## PA5258, Heme biosynthesis operon protein HemX, Pseudomonas aeruginosa

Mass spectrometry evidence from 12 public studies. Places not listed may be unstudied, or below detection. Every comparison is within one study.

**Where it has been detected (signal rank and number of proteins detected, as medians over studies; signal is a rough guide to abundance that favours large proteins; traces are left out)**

cultured cells; #480 of 2800 (9 studies, middle half 310 to 640)
cultured cells (Pseudomonas aeruginosa with Pseudomonas phage phiKZ); #620 of 3300 (1 study)
intracellular in epithelial cells (Pseudomonas aeruginosa with Homo sapiens); #1000 of 4200 (1 study)
cultured cells (Pseudomonas aeruginosa with Pseudomonas phage WCHPA-P1); #1000 of 3400 (1 study)

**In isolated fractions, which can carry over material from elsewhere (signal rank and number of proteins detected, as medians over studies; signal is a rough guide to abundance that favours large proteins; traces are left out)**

cultured cells, extracellular vesicles; #390 of 1500 (2 studies, 240 to 540)

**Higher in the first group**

Pseudomonas aeruginosa clinical isolate LESB58 grown in cation-adjusted Mueller-Hinton broth; carbenicillin (4 h) vs untreated 4 h control: 2.9-fold (n=4)